# SAMMSON lncRNA ChIRP-MS pull-down versus LacZ control probes in human OMM1 uveal melanoma cells

SAMMSON is a long non-coding RNA expressed in most melanomas, including uveal melanoma, where it supports tumour cell survival. In ChIRP-MS, cells are UV cross-linked and lysed, then biotinylated antisense probes capture the target RNA together with the proteins attached to it, which are identified by mass spectrometry. Probes against the bacterial LacZ transcript, which is absent from human cells, serve as the background control.

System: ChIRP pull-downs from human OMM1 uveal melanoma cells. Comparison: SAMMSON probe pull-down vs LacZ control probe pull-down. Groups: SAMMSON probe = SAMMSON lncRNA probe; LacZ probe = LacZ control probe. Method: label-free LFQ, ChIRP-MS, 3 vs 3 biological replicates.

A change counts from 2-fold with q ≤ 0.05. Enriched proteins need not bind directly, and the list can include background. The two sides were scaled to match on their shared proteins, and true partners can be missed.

Of 50 proteins compared, 30 were enriched.

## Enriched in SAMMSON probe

| Gene name | Fold change | Replicates agreeing |
| --- | --- | --- |
| RBMX | 37-fold | 3/3 |
| HNRNPL | 36-fold | 3/3 |
| HNRNPF | 35-fold | 3/3 |
| HNRNPH1 | 22-fold | 3/3 |
| HNRNPA1/HNRNPA1L2 | 14-fold | 3/3 |
| HNRNPC/HNRNPCL4/HNRNPCL1/… | 8-fold | 3/3 |
| HNRNPA2B1 | 7.9-fold | 3/3 |
| SSBP1 | 6.8-fold | 3/3 |
| PTBP1 | 4.8-fold | 3/3 |
| SRSF6/SRSF4 | 2.4-fold | 3/3 |
| HNRNPA3 | 2.3-fold | 3/3 |

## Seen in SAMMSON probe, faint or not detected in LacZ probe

| Gene name | Replicates detected |
| --- | --- |
| HNRNPK | 3/3 |
| TRA2B | 3/3 |
| SRSF7 | 3/3 |
| HNRNPH3 | 3/3 |
| MRPL37 | 3/3 |
| SRSF2 | 3/3 |
| HNRNPA0 | 3/3 |
| ALYREF | 3/3 |
| HNRNPD | 3/3 |
| MRPL21 | 3/3 |
| MRPL13 | 3/3 |
| MRPL2 | 3/3 |
| MRPL15 | 3/3 |
| MRPL43 | 3/3 |
| FUS | 3/3 |
| MRPL44 | 3/3 |
| MRPL20 | 3/3 |
| ELAVL1 | 3/3 |
| MRPS18A | 3/3 |

Nuclear RNA-binding proteins dominate the enriched set: hnRNP family members, RBMX, PTBP1, ELAVL1, ALYREF and SR splicing factors (SRSF2, SRSF6, SRSF7, TRA2B). Alongside them are several large-subunit mitochondrial ribosomal proteins (MRPL2, MRPL13, MRPL15, MRPL21, MRPL37) and mitochondrial SSBP1, consistent with a link between SAMMSON and mitochondrial translation. Abundant hnRNPs are frequent background in RNA pull-downs, and enrichment over LacZ reflects co-capture after cross-linking rather than proof of direct binding.